# Macaca mulatta ESD (S-formylglutathione hydrolase) [H9FR54]

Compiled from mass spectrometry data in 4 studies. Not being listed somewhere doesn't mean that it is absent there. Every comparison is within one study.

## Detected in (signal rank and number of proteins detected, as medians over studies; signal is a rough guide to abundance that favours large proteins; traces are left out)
pituitary gland [#160 of 7200 (1 study)]
liver [#170 of 4900 (1 study)]
kidney [#200 of 5900 (1 study)]
thyroid gland [#200 of 5000 (1 study)]
adrenal gland [#250 of 7100 (1 study)]
stomach [#270 of 6600 (1 study)]
ovary [#250 of 4400 (1 study)]
uterus [#290 of 4800 (1 study)]
aortic arch [#300 of 4800 (1 study)]
fallopian tube [#350 of 6400 (1 study)]
thymus [#380 of 6800 (1 study)]
cecum [#380 of 6500 (1 study)]
pancreas [#340 of 5300 (1 study)]
hippocampus [#400 of 5800 (1 study)]
hypothalamus [#420 of 6100 (1 study)]
femoral vein [#320 of 3300 (1 study)]
ileocecum [#410 of 5300 (1 study)]
carotid artery [#390 of 4500 (1 study)]
superior temporal gyrus [#470 of 6000 (1 study)]
frontal pole [#480 of 6000 (1 study)]
supramarginal gyrus [#500 of 6200 (1 study)]
heart [#370 of 3300 (1 study)]
femoral artery [#410 of 3500 (1 study)]
skeletal muscle [#320 of 2000 (1 study)]
lung [#560 of 6200 (1 study)]
skin of back [#530 of 5300 (1 study)]
spleen [#780 of 6400 (1 study)]
duodenum [#780 of 5900 (1 study)]
facial skin [#650 of 3400 (1 study)]
seminal plasma [#470 of 1600 (1 study)]
entorhinal cortex [#450 of 1300 (1 study)]
dorsolateral prefrontal cortex [#470 of 1100 (1 study)]
primary visual cortex [#640 of 1200 (1 study)]

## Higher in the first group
gestation day 110 vs day 85, in albumin-depleted amniotic fluid from pregnant rhesus macaques: 1.3-fold (n=7)

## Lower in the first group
gestation day 135 vs day 110, in albumin-depleted amniotic fluid from pregnant rhesus macaques: 1.4-fold (n=7)